# CTHT_0037140 mRNA decay factor PAT1 domain-containing protein, Chaetomium thermophilum [G0S7Q2]

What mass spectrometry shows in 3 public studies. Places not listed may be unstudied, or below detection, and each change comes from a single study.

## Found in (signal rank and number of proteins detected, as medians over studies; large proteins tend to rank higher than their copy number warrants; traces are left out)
• mycelium; rank 1500 of 3700 (1 study)
• cultured cells; rank 1900 of 5000 (1 study)

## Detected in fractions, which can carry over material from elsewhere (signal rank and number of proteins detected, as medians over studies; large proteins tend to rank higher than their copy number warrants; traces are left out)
• cultured cells, high-molecular-weight SEC fractions; rank 870 of 3000 (1 study)